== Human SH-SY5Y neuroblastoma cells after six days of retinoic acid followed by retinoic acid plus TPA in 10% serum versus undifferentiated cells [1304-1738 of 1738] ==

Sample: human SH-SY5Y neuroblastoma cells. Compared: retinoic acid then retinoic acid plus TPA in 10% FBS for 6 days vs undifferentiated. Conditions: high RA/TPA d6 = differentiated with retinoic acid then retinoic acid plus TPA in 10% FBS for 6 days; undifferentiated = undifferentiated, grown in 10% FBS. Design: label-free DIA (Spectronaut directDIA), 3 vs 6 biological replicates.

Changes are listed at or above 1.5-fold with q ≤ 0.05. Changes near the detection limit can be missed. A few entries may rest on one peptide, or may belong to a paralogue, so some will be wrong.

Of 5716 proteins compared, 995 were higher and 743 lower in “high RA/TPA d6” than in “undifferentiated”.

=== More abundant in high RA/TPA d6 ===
TFB1M; 1.9×, 3/3 agree
PRKACB; 1.9×, 3/3 agree
S100A6; 1.9×, 3/3 agree
ANTXR1; 1.9×, 3/3 agree
GLA; 1.9×, 3/3 agree
RNF213; 1.9×, 3/3 agree
ABHD11; 1.9×, 3/3 agree
HS2ST1; 1.9×, 3/3 agree
DLST; 1.9×, 3/3 agree
HEBP1; 1.9×, 3/3 agree
ATL1; 1.9×, 3/3 agree
ESYT2; 1.9×, 3/3 agree
RP1; 1.9×, 3/3 agree
HIBADH; 1.9×, 3/3 agree
RAB3D; 1.9×, 3/3 agree
ARID4A; 1.9×, 3/3 agree
EMC2; 1.9×, 3/3 agree
CCDC127; 1.9×, 3/3 agree
FKBP8; 1.9×, 3/3 agree
CNNM3; 1.9×, 3/3 agree
HAGH; 1.9×, 3/3 agree
CALU; 1.9×, 3/3 agree
SIRT6; 1.9×, 3/3 agree
MAP1B; 1.9×, 3/3 agree
ATL2; 1.9×, 3/3 agree
CPOX; 1.9×, 3/3 agree
SDF2; 1.9×, 3/3 agree
B3GAT3; 1.9×, 3/3 agree
MADD; 1.9×, 3/3 agree
CFAP20; 1.9×, 3/3 agree
FOXRED1; 1.9×, 3/3 agree
MAP4K5; 1.9×, 3/3 agree
KIF3A; 1.9×, 3/3 agree
RPN1; 1.9×, 3/3 agree
GNG12; 1.9×, 3/3 agree
PAFAH2; 1.9×, 3/3 agree
PLD3; 1.9×, 3/3 agree
GOLM1; 1.9×, 3/3 agree
AK3; 1.8×, 3/3 agree
SURF4; 1.8×, 3/3 agree
GLT8D1; 1.8×, 3/3 agree
P3H1; 1.8×, 3/3 agree
LPCAT1; 1.8×, 3/3 agree
COLGALT1; 1.8×, 3/3 agree
CPNE2; 1.8×, 3/3 agree
DBH; 1.8×, 3/3 agree
AK4; 1.8×, 3/3 agree
PRPF6; 1.8×, 3/3 agree
SH3BGRL3; 1.8×, 3/3 agree
PPP1R9A; 1.8×, 3/3 agree
GCFC2; 1.8×, 3/3 agree
RTN3; 1.8×, 3/3 agree
DCAF8; 1.8×, 3/3 agree
BPGM; 1.8×, 3/3 agree
GNAI2; 1.8×, 3/3 agree
NDUFA12; 1.8×, 3/3 agree
YIPF6; 1.8×, 3/3 agree
MCAM; 1.8×, 3/3 agree
CRTAP; 1.8×, 3/3 agree
ABCB6; 1.8×, 3/3 agree
ABAT; 1.8×, 3/3 agree
SEPTIN6; 1.8×, 3/3 agree
ALCAM; 1.8×, 3/3 agree
SLC18A1; 1.8×, 3/3 agree
ADPGK; 1.8×, 3/3 agree
RAP1A; 1.8×, 3/3 agree
METTL17; 1.8×, 3/3 agree
SLC30A7; 1.8×, 3/3 agree
TMEM33; 1.8×, 3/3 agree
ASAP2; 1.8×, 3/3 agree
ELAVL3; 1.8×, 3/3 agree
SEMA4C; 1.8×, 3/3 agree
MCM3AP; 1.8×, 3/3 agree
CTNNB1; 1.8×, 3/3 agree
KHDRBS3; 1.8×, 3/3 agree
MED25; 1.8×, 3/3 agree
SH3GLB1; 1.8×, 3/3 agree
SELENOM; 1.8×, 3/3 agree
SEZ6L2; 1.8×, 3/3 agree
CCDC51; 1.8×, 3/3 agree
NDUFA13; 1.8×, 3/3 agree
RAB5B; 1.8×, 3/3 agree
SCPEP1; 1.8×, 3/3 agree
PLXNB2; 1.8×, 3/3 agree
TMED7; 1.8×, 3/3 agree
ATP5F1C; 1.8×, 3/3 agree
VAT1; 1.8×, 3/3 agree
NDUFB5; 1.8×, 3/3 agree
VARS2; 1.8×, 3/3 agree
CLCC1; 1.8×, 3/3 agree
SURF1; 1.8×, 3/3 agree
FECH; 1.8×, 3/3 agree
ZNF318; 1.8×, 3/3 agree
COQ8A; 1.8×, 3/3 agree
ATP2B1; 1.8×, 3/3 agree
PDHX; 1.8×, 3/3 agree
TP53BP1; 1.8×, 3/3 agree
RBP1; 1.8×, 3/3 agree
MCAT; 1.8×, 3/3 agree
MPG; 1.7×, 3/3 agree
VPS52; 1.7×, 3/3 agree
STAT3; 1.7×, 3/3 agree
CNPY2; 1.7×, 3/3 agree
SIRT5; 1.7×, 3/3 agree
ANO6; 1.7×, 3/3 agree
MGMT; 1.7×, 3/3 agree
SCO1; 1.7×, 3/3 agree
AGK; 1.7×, 3/3 agree
NAA35; 1.7×, 3/3 agree
UGGT1; 1.7×, 3/3 agree
ACOT13; 1.7×, 3/3 agree
ATCAY; 1.7×, 3/3 agree
TMEM179B; 1.7×, 3/3 agree
SIPA1L1; 1.7×, 3/3 agree
CKAP5; 1.7×, 3/3 agree
PDSS2; 1.7×, 3/3 agree
PCYOX1L; 1.7×, 3/3 agree
RAB23; 1.7×, 3/3 agree
ATAD3B; 1.7×, 3/3 agree
FAM162A; 1.7×, 3/3 agree
IRF2BPL; 1.7×, 3/3 agree
KIAA0319L; 1.7×, 3/3 agree
RTL8C; 1.7×, 3/3 agree
TRIP10; 1.7×, 3/3 agree
RBM20; 1.7×, 3/3 agree
SFXN1; 1.7×, 3/3 agree
PHF3; 1.7×, 3/3 agree
MFF; 1.7×, 3/3 agree
AAK1; 1.7×, 3/3 agree
SNX9; 1.7×, 3/3 agree
FNBP1; 1.7×, 3/3 agree
CD2AP; 1.7×, 3/3 agree
ISOC2; 1.7×, 3/3 agree
ERLIN2; 1.7×, 3/3 agree
GSTZ1; 1.7×, 3/3 agree
GDAP1; 1.7×, 3/3 agree
PDIA6; 1.7×, 3/3 agree
OXSM; 1.7×, 3/3 agree
NSDHL; 1.7×, 3/3 agree
GOLGA2; 1.7×, 3/3 agree
PLEC; 1.7×, 3/3 agree
SEC24D; 1.7×, 3/3 agree
ARL6; 1.7×, 3/3 agree
IQGAP1; 1.7×, 3/3 agree
TPPP3; 1.7×, 3/3 agree
DST; 1.7×, 3/3 agree
MYO18A; 1.7×, 3/3 agree
PDE3A; 1.7×, 3/3 agree
GANAB; 1.7×, 3/3 agree
COX7A2; 1.7×, 3/3 agree
PKN2; 1.7×, 3/3 agree
ECSIT; 1.7×, 3/3 agree
MESD; 1.7×, 3/3 agree
SEC22B; 1.7×, 3/3 agree
ELAVL2; 1.7×, 3/3 agree
FAM234A; 1.7×, 3/3 agree
DNAJC13; 1.7×, 3/3 agree
PRKCSH; 1.7×, 3/3 agree
FHL3; 1.7×, 3/3 agree
IARS2; 1.7×, 3/3 agree
EPB41L5; 1.7×, 3/3 agree
ANK2; 1.7×, 3/3 agree
RAB32; 1.7×, 3/3 agree
ADAR; 1.7×, 3/3 agree
SUMF2; 1.7×, 3/3 agree
GPX7; 1.7×, 3/3 agree
CORO1C; 1.7×, 3/3 agree
NES; 1.7×, 3/3 agree
NARS2; 1.7×, 3/3 agree
IGLON5; 1.7×, 3/3 agree
PTBP3; 1.7×, 3/3 agree
HARS2; 1.7×, 3/3 agree
PVR; 1.7×, 3/3 agree
CHST14; 1.7×, 3/3 agree
ATF2; 1.7×, 3/3 agree
PHIP; 1.7×, 3/3 agree
XPNPEP1; 1.7×, 3/3 agree
AGTPBP1; 1.6×, 3/3 agree
BDH1; 1.6×, 3/3 agree
DERPC; 1.6×, 3/3 agree
ASAH1; 1.6×, 3/3 agree
ZFR; 1.6×, 3/3 agree
SLK; 1.6×, 3/3 agree
NDUFA7; 1.6×, 3/3 agree
SUPV3L1; 1.6×, 3/3 agree
TMED10; 1.6×, 3/3 agree
MXRA7; 1.6×, 3/3 agree
SSR1; 1.6×, 3/3 agree
QDPR; 1.6×, 3/3 agree
CTNNA2; 1.6×, 3/3 agree
DUSP23; 1.6×, 3/3 agree
SSR4; 1.6×, 3/3 agree
ENO2; 1.6×, 3/3 agree
ACYP1; 1.6×, 3/3 agree
MAPT; 1.6×, 3/3 agree
NIPBL; 1.6×, 3/3 agree
TAGLN2; 1.6×, 3/3 agree
CYRIB; 1.6×, 3/3 agree
AP2A2; 1.6×, 3/3 agree
RCN2; 1.6×, 3/3 agree
SBF1; 1.6×, 3/3 agree
MRPS35; 1.6×, 3/3 agree
ATP8A1; 1.6×, 3/3 agree
UFL1; 1.6×, 3/3 agree
FAM120C; 1.6×, 3/3 agree
MLYCD; 1.6×, 3/3 agree
UACA; 1.6×, 3/3 agree
P3H3; 1.6×, 3/3 agree
ERP29; 1.6×, 3/3 agree
NBEA; 1.6×, 3/3 agree
SPCS1; 1.6×, 3/3 agree
SYN1; 1.6×, 3/3 agree
ERAP1; 1.6×, 3/3 agree
CC2D1A; 1.6×, 3/3 agree
LAMB1; 1.6×, 3/3 agree
GTF2H1; 1.6×, 3/3 agree
RAB3A; 1.6×, 3/3 agree
SAMD4B; 1.6×, 3/3 agree
NENF; 1.6×, 3/3 agree
SNCA; 1.6×, 3/3 agree
SNX7; 1.6×, 3/3 agree
FAF2; 1.6×, 3/3 agree
GOLGB1; 1.6×, 3/3 agree
FKBP7; 1.6×, 3/3 agree
IRS2; 1.6×, 3/3 agree
RAB33A; 1.6×, 3/3 agree
VASN; 1.6×, 3/3 agree
NDUFB7; 1.6×, 3/3 agree
PYCR2; 1.6×, 3/3 agree
USP32; 1.6×, 3/3 agree
BPTF; 1.6×, 3/3 agree
ARL1; 1.6×, 3/3 agree
PDPR; 1.6×, 3/3 agree
MED16; 1.6×, 3/3 agree
VTI1A; 1.6×, 3/3 agree
NDUFS4; 1.6×, 3/3 agree
ACOT9; 1.6×, 3/3 agree
PITRM1; 1.6×, 3/3 agree
YIF1A; 1.6×, 3/3 agree
NUDT16L1; 1.6×, 3/3 agree
AKAP17A; 1.6×, 3/3 agree
SCG3; 1.6×, 3/3 agree
YBEY; 1.6×, 3/3 agree
TOR1A; 1.6×, 3/3 agree
GAB2; 1.6×, 3/3 agree
TRMT1L; 1.6×, 3/3 agree
ACO2; 1.6×, 3/3 agree
ACAD9; 1.6×, 3/3 agree
MAPRE3; 1.6×, 3/3 agree
VASP; 1.6×, 3/3 agree
TMED5; 1.6×, 3/3 agree
BASP1; 1.6×, 3/3 agree
HSPB1; 1.6×, 3/3 agree
NOTCH2; 1.6×, 3/3 agree
COG5; 1.6×, 3/3 agree
ZC3H7B; 1.6×, 3/3 agree
NACAD; 1.6×, 3/3 agree
ATP5PO; 1.6×, 3/3 agree
CRYZ; 1.6×, 3/3 agree
RIC8B; 1.6×, 3/3 agree
CTNND1; 1.6×, 3/3 agree
SHOC2; 1.6×, 3/3 agree
ZSCAN2; 1.6×, 3/3 agree
UFSP2; 1.6×, 3/3 agree
IDH3A; 1.6×, 3/3 agree
SERPINH1; 1.6×, 3/3 agree
EMD; 1.6×, 3/3 agree
PARP1; 1.6×, 3/3 agree
ACP2; 1.6×, 3/3 agree
HSPA4L; 1.6×, 3/3 agree
KRAS; 1.6×, 3/3 agree
RUNDC3A; 1.6×, 3/3 agree
ADAM22; 1.6×, 3/3 agree
SUCLA2; 1.6×, 3/3 agree
NR2C2; 1.5×, 3/3 agree
DMXL2; 1.5×, 3/3 agree
TRAPPC3; 1.5×, 3/3 agree
ALK; 1.5×, 3/3 agree
CDKN2AIP; 1.5×, 3/3 agree
PHB2; 1.5×, 3/3 agree
STX7; 1.5×, 3/3 agree
LRRC4B; 1.5×, 3/3 agree
PTGR2; 1.5×, 3/3 agree
PFKL; 1.5×, 3/3 agree
GNB1; 1.5×, 3/3 agree
RBM12B; 1.5×, 3/3 agree
MACROD1; 1.5×, 3/3 agree
AKAP8; 1.5×, 3/3 agree
MTCL2; 1.5×, 3/3 agree
EEA1; 1.5×, 3/3 agree
TDRKH; 1.5×, 3/3 agree
RTN4; 1.5×, 3/3 agree
BAX; 1.5×, 3/3 agree
PBX3; 1.5×, 3/3 agree
SDHA; 1.5×, 3/3 agree
WASL; 1.5×, 3/3 agree
OGA; 1.5×, 3/3 agree
CDC42BPB; 1.5×, 3/3 agree
CCDC47; 1.5×, 3/3 agree
NLGN4X/NLGN4Y; 1.5×, 3/3 agree
ZC3H13; 1.5×, 3/3 agree
TXNDC12; 1.5×, 3/3 agree
HNRNPUL2; 1.5×, 3/3 agree
AP2M1; 1.5×, 3/3 agree
PFKP; 1.5×, 3/3 agree
CHMP1B; 1.5×, 3/3 agree
STXBP1; 1.5×, 3/3 agree
FLNB; 1.5×, 3/3 agree
KDM6A; 1.5×, 3/3 agree
POLB; 1.5×, 3/3 agree
DUSP3; 1.5×, 3/3 agree
TOR1AIP1; 1.5×, 3/3 agree
PTPN9; 1.5×, 3/3 agree
HTT; 1.5×, 3/3 agree
ATP5PF; 1.5×, 3/3 agree
IMMT; 1.5×, 3/3 agree
CROT; 1.5×, 3/3 agree
NDUFA3; 1.5×, 3/3 agree
DHODH; 1.5×, 3/3 agree
TENM4; 1.5×, 3/3 agree
SAP130; 1.5×, 3/3 agree
HDLBP; 1.5×, 3/3 agree
ANXA11; 1.5×, 3/3 agree
SDHB; 1.5×, 3/3 agree
RNPEP; 1.5×, 3/3 agree
ARSB; 1.5×, 3/3 agree
PNKP; 1.5×, 3/3 agree
RUFY3; 1.5×, 3/3 agree
SHTN1; 1.5×, 3/3 agree
NDRG4; 1.5×, 3/3 agree
TOR1B; 1.5×, 3/3 agree

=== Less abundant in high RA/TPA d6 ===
FUBP1; 1.6×, 3/3 agree
EED; 1.6×, 3/3 agree
AAR2; 1.6×, 3/3 agree
JAM3; 1.6×, 3/3 agree
RPL13A; 1.6×, 3/3 agree
WRNIP1; 1.6×, 3/3 agree
PTCD3; 1.6×, 3/3 agree
ZPR1; 1.6×, 3/3 agree
RRP9; 1.6×, 3/3 agree
HINT1; 1.6×, 3/3 agree
RPS12; 1.6×, 3/3 agree
RNPS1; 1.6×, 3/3 agree
PFDN6; 1.6×, 3/3 agree
NUDC; 1.6×, 3/3 agree
GATA2; 1.6×, 3/3 agree
TXLNG; 1.6×, 3/3 agree
PTPN11; 1.6×, 3/3 agree
SMYD5; 1.6×, 3/3 agree
TBCC; 1.6×, 3/3 agree
EXOSC1; 1.6×, 3/3 agree
ACAT2; 1.6×, 3/3 agree
DIP2B; 1.6×, 3/3 agree
LUC7L2; 1.6×, 3/3 agree
VPS26B; 1.6×, 3/3 agree
TPT1; 1.6×, 3/3 agree
ANKHD1; 1.6×, 3/3 agree
C1orf52; 1.6×, 3/3 agree
LRCH1; 1.6×, 3/3 agree
PFDN5; 1.6×, 3/3 agree
BCCIP; 1.6×, 3/3 agree
ICA1; 1.6×, 3/3 agree
ARL6IP4; 1.6×, 3/3 agree
GPALPP1; 1.6×, 3/3 agree
SPAG7; 1.6×, 3/3 agree
SUPT6H; 1.6×, 3/3 agree
CHN1; 1.6×, 3/3 agree
CSE1L; 1.6×, 3/3 agree
CBS; 1.5×, 3/3 agree
RPL30; 1.5×, 3/3 agree
MSH6; 1.5×, 3/3 agree
EXOSC2; 1.5×, 3/3 agree
TFAP2B; 1.5×, 3/3 agree
PCNP; 1.5×, 3/3 agree
SLC11A2; 1.5×, 3/3 agree
YARS1; 1.5×, 3/3 agree
ELAC2; 1.5×, 3/3 agree
EIF3H; 1.5×, 3/3 agree
FAF1; 1.5×, 3/3 agree
GNB1L; 1.5×, 3/3 agree
INTS3; 1.5×, 3/3 agree
FBXO30; 1.5×, 3/3 agree
GSTM2; 1.5×, 3/3 agree
TPP2; 1.5×, 3/3 agree
RFC5; 1.5×, 3/3 agree
SUPT5H; 1.5×, 3/3 agree
AKR1B1; 1.5×, 3/3 agree
CSK; 1.5×, 3/3 agree
USP10; 1.5×, 3/3 agree
PRMT5; 1.5×, 3/3 agree
GEMIN5; 1.5×, 3/3 agree
PPDPF; 1.5×, 3/3 agree
QRICH1; 1.5×, 3/3 agree
COIL; 1.5×, 3/3 agree
TBCE; 1.5×, 3/3 agree
CFDP1; 1.5×, 3/3 agree
ABCF2; 1.5×, 3/3 agree
PNISR; 1.5×, 3/3 agree
PDAP1; 1.5×, 3/3 agree
SUPT16H; 1.5×, 3/3 agree
GTF2F2; 1.5×, 3/3 agree
ANKFY1; 1.5×, 3/3 agree
EIF4H; 1.5×, 3/3 agree
IPO9; 1.5×, 3/3 agree
RRS1; 1.5×, 3/3 agree
NCL; 1.5×, 3/3 agree
SET; 1.5×, 3/3 agree
BUD31; 1.5×, 3/3 agree
PLIN2; 1.5×, 3/3 agree
HSPH1; 1.5×, 3/3 agree
PSMG1; 1.5×, 3/3 agree
SSU72; 1.5×, 3/3 agree
CNOT2; 1.5×, 3/3 agree
RBM12; 1.5×, 3/3 agree
MARCKS; 1.5×, 3/3 agree
CNOT7; 1.5×, 3/3 agree
DDX3X; 1.5×, 3/3 agree
GSPT2; 1.5×, 3/3 agree
CETN2; 1.5×, 3/3 agree
EIF3F; 1.5×, 3/3 agree
FKBP15; 1.5×, 3/3 agree
CCDC86; 1.5×, 3/3 agree
UBE2D3/UBE2D2; 1.5×, 3/3 agree
IPO5; 1.5×, 3/3 agree
TIA1; 1.5×, 3/3 agree
ABCF3; 1.5×, 3/3 agree
AIP; 1.5×, 3/3 agree
SGTA; 1.5×, 3/3 agree
EEF1B2; 1.5×, 3/3 agree
EMG1; 1.5×, 3/3 agree
RFC2; 1.5×, 3/3 agree
DUSP12; 1.5×, 3/3 agree
CCZ1B/CCZ1; 1.5×, 3/3 agree
COMMD3; 1.5×, 3/3 agree
NME1-NME2; 1.5×, 3/3 agree